## Proteome of adult mouse liver after a 24-hour fast (Hlcs-floxed, AAV8-eGFP control) (1 to 233 of 4197)

Adult mice carrying a floxed Hlcs gene received an AAV8 vector expressing eGFP from the hepatocyte-specific TBG promoter. These control animals keep normal Hlcs, the holocarboxylase synthetase that attaches biotin to carboxylases such as acetyl-CoA carboxylase and pyruvate carboxylase. Whole livers were taken after a 24-hour fast and profiled by TMT-labelled shotgun proteomics.

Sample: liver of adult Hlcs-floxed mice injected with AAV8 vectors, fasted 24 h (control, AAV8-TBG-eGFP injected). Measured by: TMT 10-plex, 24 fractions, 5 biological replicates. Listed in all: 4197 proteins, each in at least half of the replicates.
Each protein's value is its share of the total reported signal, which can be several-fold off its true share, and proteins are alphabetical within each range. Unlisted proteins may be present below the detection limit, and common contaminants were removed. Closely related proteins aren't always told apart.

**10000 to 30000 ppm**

| Gene | Description |
| --- | --- |
| Alb | Albumin |
| Cps1 | Carbamoyl-phosphate synthase [ammonia], mitochondrial |

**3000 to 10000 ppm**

| Gene | Protein name |
| --- | --- |
| Acaa2 | 3-ketoacyl-CoA thiolase, mitochondrial |
| Ahcy | predicted gene 4737 |
| Aldh1a1 | Aldehyde dehydrogenase 1A1 |
| Aldh1l1 | Cytosolic 10-formyltetrahydrofolate dehydrogenase |
| Aldh2 | Aldehyde dehydrogenase, mitochondrial |
| Aldh6a1 | Methylmalonate-semialdehyde/malonate-semialdehyde dehydrogenase [acylating], mitochondrial |
| Aldob | Fructose-bisphosphate aldolase B |
| Arg1 | Arginase-1 |
| Bhmt | Betaine--homocysteine S-methyltransferase 1 |
| Ca3 | Carbonic anhydrase 3 |
| Calr | Calreticulin |
| Cat | Catalase |
| Eef2 | Elongation factor 2 |
| Eno1 | Alpha-enolase |
| Fbp1 | Fructose-1,6-bisphosphatase 1 |
| Gapdh | Glyceraldehyde-3-phosphate dehydrogenase |
| Gstp1 | Glutathione S-transferase P 1 |
| Hba-a1 | hemoglobin alpha, adult chain 2 |
| Hmgcs2 | Hydroxymethylglutaryl-CoA synthase, mitochondrial |
| Hpd | 4-hydroxyphenylpyruvate dioxygenase |
| Hsp90b1 | Endoplasmin |
| Hspa5 | Endoplasmic reticulum chaperone BiP |
| Hspd1 | 60 kDa heat shock protein, mitochondrial |
| Mdh2 | Malate dehydrogenase, mitochondrial |
| Otc | Ornithine transcarbamylase, mitochondrial |
| P4hb | Protein disulfide-isomerase |
| Rrbp1 | Ribosome-binding protein 1 |
| Scp2 | Sterol carrier protein 2 |
| Sord | Sorbitol dehydrogenase |
| Tf | Serotransferrin |

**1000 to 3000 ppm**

| Gene | Protein name |
| --- | --- |
| Aars1 | Alanine--tRNA ligase, cytoplasmic |
| Acadl | Long-chain specific acyl-CoA dehydrogenase, mitochondrial |
| Acads | Short-chain specific acyl-CoA dehydrogenase, mitochondrial |
| Acadvl | Very long-chain specific acyl-CoA dehydrogenase, mitochondrial |
| Acat1 | Acetyl-CoA acetyltransferase, mitochondrial |
| Aco1 | cytoplasmic aconitate hydratase isoform X1 |
| Aco2 | Aconitate hydratase, mitochondrial |
| Acsf2 | Medium-chain acyl-CoA ligase ACSF2, mitochondrial |
| Acsl1 | Long-chain-fatty-acid--CoA ligase 1 |
| Acsm1 | Acyl-coenzyme A synthetase ACSM1, mitochondrial |
| Adh1 | Alcohol dehydrogenase 1 |
| Adh5 | Alcohol dehydrogenase class-3 |
| Adk | Adenosine kinase |
| Agl | glycogen debranching enzyme isoform 1 |
| Ak2 | Adenylate kinase 2, mitochondrial |
| Akr1a1 | Aldo-keto reductase family 1 member A1 |
| Aldh1a7 | Aldehyde dehydrogenase, cytosolic 1 |
| Aldh4a1 | Delta-1-pyrroline-5-carboxylate dehydrogenase, mitochondrial |
| Aldh5a1 | Succinate-semialdehyde dehydrogenase, mitochondrial |
| Aldh7a1 | Alpha-aminoadipic semialdehyde dehydrogenase |
| Aldh8a1 | 2-aminomuconic semialdehyde dehydrogenase |
| Aldh9a1 | 4-trimethylaminobutyraldehyde dehydrogenase |
| Anxa5 | Annexin A5 |
| Aox3 | Aldehyde oxidase 3 |
| Apoa1 | Apolipoprotein A-I |
| Asl | Argininosuccinate lyase |
| Ass1 | Argininosuccinate synthase |
| Atp5f1a | ATP synthase F(1) complex subunit alpha, mitochondrial |
| Atp5f1b | ATP synthase F(1) complex catalytic subunit beta, mitochondrial |
| C3 | Complement C3 |
| Canx | Calnexin |
| Cct8 | T-complex protein 1 subunit theta |
| Ces1d | Carboxylesterase 1D |
| Ces1f | Carboxylesterase 1F |
| Chdh | Choline dehydrogenase, mitochondrial |
| Cltc | clathrin heavy chain 1 isoform X1 |
| Comt | Catechol O-methyltransferase |
| Cpt2 | Carnitine O-palmitoyltransferase 2, mitochondrial |
| Crot | peroxisomal carnitine O-octanoyltransferase isoform X1 |
| Csad | cysteine sulfinic acid decarboxylase isoform X1 |
| Cth | Cystathionine gamma-lyase |
| Cycs | Cytochrome c, somatic |
| Decr1 | 2,4-dienoyl-CoA reductase [(3E)-enoyl-CoA-producing], mitochondrial |
| Dld | Dihydrolipoyl dehydrogenase, mitochondrial |
| Dmgdh | Dimethylglycine dehydrogenase, mitochondrial |
| Dpyd | Dihydropyrimidine dehydrogenase [NADP(+)] |
| Dpys | Dihydropyrimidinase |
| Ech1 | Delta(3,5)-Delta(2,4)-dienoyl-CoA isomerase, mitochondrial |
| Echs1 | Enoyl-CoA hydratase, mitochondrial |
| Eef1a1 | Elongation factor 1-alpha 1 |
| Ehhadh | Peroxisomal bifunctional enzyme |
| Ephx1 | Epoxide hydrolase 1 |
| Ephx2 | Bifunctional epoxide hydrolase 2 |
| Etfa | Electron transfer flavoprotein subunit alpha, mitochondrial |
| Etfb | Electron transfer flavoprotein subunit beta |
| Etfdh | Electron transfer flavoprotein-ubiquinone oxidoreductase, mitochondrial |
| Fabp1 | Fatty acid-binding protein, liver |
| Fah | Fumarylacetoacetase |
| Fasn | Fatty acid synthase |
| Fh | Fumarate hydratase, mitochondrial |
| Flnb | Filamin-B |
| Fmo5 | Flavin-containing monooxygenase 5 |
| Ganab | Neutral alpha-glucosidase AB |
| Gc | Vitamin D-binding protein |
| Glo1 | Lactoylglutathione lyase |
| Glud1 | Glutamate dehydrogenase 1, mitochondrial |
| Glul | Glutamine synthetase |
| Gnmt | Glycine N-methyltransferase |
| Got2 | Aspartate aminotransferase, mitochondrial |
| Gpd1 | Glycerol-3-phosphate dehydrogenase [NAD(+)], cytoplasmic |
| Gpi | Glucose-6-phosphate isomerase |
| Gpx1 | Glutathione peroxidase 1 |
| Gsta3 | Glutathione S-transferase A3 |
| Gstm1 | Glutathione S-transferase Mu 1 |
| Gsto1 | Glutathione S-transferase omega-1 |
| Gstz1 | Maleylacetoacetate isomerase |
| Gulo | L-gulonolactone oxidase |
| Haao | 3-hydroxyanthranilate 3,4-dioxygenase |
| Hacl1 | 2-hydroxyacyl-CoA lyase 1 |
| Hadh | Hydroxyacyl-coenzyme A dehydrogenase, mitochondrial |
| Hadha | Trifunctional enzyme subunit alpha, mitochondrial |
| Hadhb | Trifunctional enzyme subunit beta, mitochondrial |
| Hbb-bs | hemoglobin, beta adult t chain |
| Hdlbp | Vigilin |
| Hgd | Homogentisate 1,2-dioxygenase |
| Hmgb1 | High mobility group protein B1 |
| Hmgcl | Hydroxymethylglutaryl-CoA lyase, mitochondrial |
| Hmgn5 | High mobility group nucleosome-binding domain-containing protein 5 |
| Hpx | Hemopexin |
| Hsd17b4 | Peroxisomal multifunctional enzyme type 2 |
| Hsp90ab1 | Heat shock protein HSP 90-beta |
| Hspa4 | heat shock 70 kDa protein 4 |
| Hspa8 | Heat shock cognate 71 kDa protein |
| Hspa9 | Stress-70 protein, mitochondrial |
| Hspe1 | 10 kDa heat shock protein, mitochondrial |
| Idh1 | Isocitrate dehydrogenase [NADP] cytoplasmic |
| Ivd | Isovaleryl-CoA dehydrogenase, mitochondrial |
| Lap3 | Cytosol aminopeptidase |
| Ldha | L-lactate dehydrogenase A chain isoform 2 |
| Letm1 | Mitochondrial proton/calcium exchanger protein |
| Lrp1 | Prolow-density lipoprotein receptor-related protein 1 |
| Mat1a | S-adenosylmethionine synthase isoform type-1 |
| Mdh1 | Malate dehydrogenase, cytoplasmic |
| Mthfd1 | C-1-tetrahydrofolate synthase, cytoplasmic |
| Mttp | Microsomal triglyceride transfer protein large subunit |
| Mug1 | Murinoglobulin-1 |
| Mvp | Major vault protein |
| Myh9 | Myosin-9 |
| Ncl | Nucleolin |
| Nherf1 | Na(+)/H(+) exchange regulatory cofactor NHE-RF1 |
| Nme2 | Nucleoside diphosphate kinase B |
| NP_001355685.1 | protein disulfide-isomerase A4 isoform 1 precursor |
| Oat | Ornithine aminotransferase, mitochondrial |
| Ogdh | 2-oxoglutarate dehydrogenase complex component E1 |
| Park7 | Parkinson disease protein 7 homolog |
| Pck1 | Phosphoenolpyruvate carboxykinase, cytosolic [GTP] |
| Pcx | pyruvate carboxylase, mitochondrial isoform 1 |
| Pdia3 | Protein disulfide-isomerase A3 |
| Pgam1 | Phosphoglycerate mutase 1 |
| Pgk1 | Phosphoglycerate kinase 1 |
| Pgm1 | Phosphoglucomutase-1 |
| Phyh | Phytanoyl-CoA dioxygenase, peroxisomal |
| Por | NADPH--cytochrome P450 reductase |
| Ppa1 | Inorganic pyrophosphatase |
| Ppia | Peptidyl-prolyl cis-trans isomerase A |
| Ppib | Peptidyl-prolyl cis-trans isomerase B |
| Prdx1 | Peroxiredoxin-1 |
| Prdx3 | Thioredoxin-dependent peroxide reductase, mitochondrial |
| Prdx6 | Peroxiredoxin-6 |
| Pygl | Glycogen phosphorylase, liver form |
| Pzp | Pregnancy zone protein |
| Qdpr | Dihydropteridine reductase |
| Rdx | Radixin |
| Rgn | Regucalcin |
| Rida | 2-iminobutanoate/2-iminopropanoate deaminase |
| Rpl21 | Large ribosomal subunit protein eL21 |
| Rpl4 | Large ribosomal subunit protein uL4 |
| Rpl5 | Large ribosomal subunit protein uL18 |
| Rpl7 | Large ribosomal subunit protein uL30 |
| Rplp0 | Large ribosomal subunit protein uL10 |
| Rps2 | Small ribosomal subunit protein uS5 |
| Rps3 | Small ribosomal subunit protein uS3 |
| Rps3a | Small ribosomal subunit protein eS1 |
| Sardh | Sarcosine dehydrogenase, mitochondrial |
| Sdha | Succinate dehydrogenase [ubiquinone] flavoprotein subunit, mitochondrial |
| Sec14l2 | SEC14-like protein 2 |
| Serpina3k | Serine protease inhibitor A3K |
| Shmt1 | Serine hydroxymethyltransferase, cytosolic |
| Slc27a2 | Long-chain fatty acid transport protein 2 |
| Snd1 | Staphylococcal nuclease domain-containing protein 1 |
| Sod2 | Superoxide dismutase [Mn], mitochondrial |
| Stip1 | Stress-induced-phosphoprotein 1 |
| Suclg2 | Succinate--CoA ligase [GDP-forming] subunit beta, mitochondrial |
| Sult2a8 | Sulfotransferase 2A8 |
| Taldo1 | Transaldolase |
| Tgm2 | Protein-glutamine gamma-glutamyltransferase 2 |
| Tkt | Transketolase |
| Tomm70 | Mitochondrial import receptor subunit TOM70 |
| Tpi1 | Triosephosphate isomerase |
| Tst | Thiosulfate sulfurtransferase |
| Tufm | Elongation factor Tu, mitochondrial |
| Uba1 | Ubiquitin-like modifier-activating enzyme 1 |
| Ugp2 | UTP--glucose-1-phosphate uridylyltransferase |
| Uqcrc2 | Cytochrome b-c1 complex subunit 2, mitochondrial |
| Uroc1 | urocanate hydratase isoform 1 |
| Vcl | vinculin isoform X1 |
| Vcp | Transitional endoplasmic reticulum ATPase |
| XP_006497291.1 | corticosteroid 11-beta-dehydrogenase isozyme 1 isoform X1 |
| XP_006501198.1 | pyruvate kinase PKLR isoform X2 |
| XP_006518820.1 | succinate--CoA ligase |
| XP_006527004.1 | triokinase/FMN cyclase isoform X1 |
| XP_006537831.3 | talin-1 isoform X1 |
| XP_036021859.1 | transport and Golgi organization protein 1 homolog isoform X1 |
| Ywhae | 14-3-3 protein epsilon |

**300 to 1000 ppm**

| Gene | Name |
| --- | --- |
| Aass | Alpha-aminoadipic semialdehyde synthase, mitochondrial |
| Ahnak | neuroblast differentiation-associated protein AHNAK isoform X1 |
| Ces3a | Carboxylesterase 3A |
| Cp | Ceruloplasmin |
| Cyp2e1 | Cytochrome P450 2E1 |
| Eci2 | Enoyl-CoA delta isomerase 2 |
| Eif5a | Eukaryotic translation initiation factor 5A-1 |
| Fkbp4 | Peptidyl-prolyl cis-trans isomerase FKBP4 |
| Gdi2 | Rab GDP dissociation inhibitor beta |
| Glod4 | Glyoxalase domain-containing protein 4 |
| Grhpr | Glyoxylate reductase/hydroxypyruvate reductase |
| Idh2 | Isocitrate dehydrogenase [NADP], mitochondrial |
| Mtarc2 | Mitochondrial amidoxime reducing component 2 |
| Ndufs1 | NADH-ubiquinone oxidoreductase 75 kDa subunit, mitochondrial |
| NP_001344403.1 | bifunctional glutamate/proline--tRNA ligase isoform 2 |
| Pa2g4 | Proliferation-associated protein 2G4 |
| Pabpc1 | Polyadenylate-binding protein 1 |
| Pdia6 | Protein disulfide-isomerase A6 |
| Pdzk1 | Na(+)/H(+) exchange regulatory cofactor NHE-RF3 |
| Psme1 | Proteasome activator complex subunit 1 |
| Rpl13 | Large ribosomal subunit protein eL13 |
| Rps19 | Small ribosomal subunit protein eS19 |
| Shmt2 | Serine hydroxymethyltransferase, mitochondrial |
| St13 | Hsc70-interacting protein |
| Ugdh | UDP-glucose 6-dehydrogenase |
| Xdh | Xanthine dehydrogenase/oxidase |
| Ywhaz | 14-3-3 protein zeta/delta |

Carbamoyl-phosphate synthase 1 heads the list, and the urea-cycle enzymes ornithine transcarbamylase and arginase-1 are also highly ranked, as expected for hepatocytes. Fasting-related enzymes such as the ketogenic Hmgcs2 and the gluconeogenic Pck1, Fbp1 and the biotin-dependent pyruvate carboxylase are prominent. Hemoglobin chains come from blood retained in the tissue.